Title: Chlorocebus sabaeus CUL4A (Cullin 4A)

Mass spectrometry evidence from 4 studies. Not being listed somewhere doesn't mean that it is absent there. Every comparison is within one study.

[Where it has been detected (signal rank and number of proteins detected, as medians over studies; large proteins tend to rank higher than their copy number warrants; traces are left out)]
- Vero E6 cells; #520 of 5100 (2 studies, 360 to 680)
- Vero E6 cells (Chlorocebus sabaeus with Severe acute respiratory syndrome coronavirus 2); #660 of 4400 (3 studies, 300 to 1900)
- COS-7 cells; #1700 of 7900 (1 study)